**Tmem101 Transmembrane protein 101 in Mus musculus**

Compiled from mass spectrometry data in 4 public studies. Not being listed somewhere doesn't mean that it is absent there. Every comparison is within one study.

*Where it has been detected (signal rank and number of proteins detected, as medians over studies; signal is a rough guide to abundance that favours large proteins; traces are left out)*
  primary neurons [rank 5600 of 9200 (1 study)]
  embryonic fibroblasts [rank 5900 of 8800 (1 study)]

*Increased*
  mouse embryonic fibroblasts and early iPSC colonies during reprogramming with Yamanaka factors; CYLD-deficient vs wild-type, day 4 of reprogramming: 1.6-fold (n=3)
  mouse embryonic stem cell-derived gastruloids; 96 h vs 0 h: quantified only in 96 h (n=3)